C41G11.1 (Calcineurin-like phosphoesterase domain-containing protein) in Caenorhabditis elegans

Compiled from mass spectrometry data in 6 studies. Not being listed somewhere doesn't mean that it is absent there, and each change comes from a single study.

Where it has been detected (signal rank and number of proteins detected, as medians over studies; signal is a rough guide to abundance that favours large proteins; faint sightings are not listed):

- whole organism	rank 2400 of 5300 (1 study)
- whole body	rank 3100 of 5500 (2 studies, 2200 to 4100)

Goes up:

- insoluble protein aggregates from Caenorhabditis elegans; day 6 vs day 0, wild type: quantified only in wt D6 (n=3)
- whole adult C. elegans worms; day 5 vs day 1 of adulthood, wild type: 2.2× (n=4)
- whole adult C. elegans worms; day 15 vs day 1 of adulthood, wild type: 4.8× (n=4)
- whole adult C. elegans worms; daf-2(e1370) vs wild type, both at day 15 of adulthood: 2.3× (n=4)
- whole adult Caenorhabditis elegans worms fed E. coli HT115; tif-1A RNAi vs control RNAi at adult day 12: 1.8× (n=5)
- whole adult Caenorhabditis elegans worms fed E. coli HT115; adult day 12 vs adult day 2, both control RNAi: 4.6× (n=5)

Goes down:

- whole Caenorhabditis elegans worms; ufd-3 mutant vs wild type: 2× (n=3)
- whole adult wild-type Caenorhabditis elegans worms; 15 °C vs 20 °C, both vehicle control (HCl): 2.1× (n=4)